Bacteroides thetaiotaomicron BT_4298 (SusC homolog)

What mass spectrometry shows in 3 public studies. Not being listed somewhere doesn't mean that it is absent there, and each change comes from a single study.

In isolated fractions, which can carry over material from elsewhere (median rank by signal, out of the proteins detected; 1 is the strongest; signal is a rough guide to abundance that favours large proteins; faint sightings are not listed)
* cultured cells, outer membrane vesicles; #210 of 760 (1 study)

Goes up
* egg-white protein vs yeast protein as sole carbon source [Bacteroides thetaiotaomicron VPI-5482 cultures in minimal medium]: 7.4-fold (n=4)
* rokA (glucokinase) deletion vs wild type [whole cells of Bacteroides thetaiotaomicron VPI-5482]: 24-fold (n=5)
* rokA deletion in ppGpp0 background vs ppGpp0 alone [whole cells of Bacteroides thetaiotaomicron VPI-5482]: 17-fold (n=6)

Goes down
* BT1221 (G6PDH) deletion vs wild type [whole cells of Bacteroides thetaiotaomicron VPI-5482]: 4.8-fold (n=6)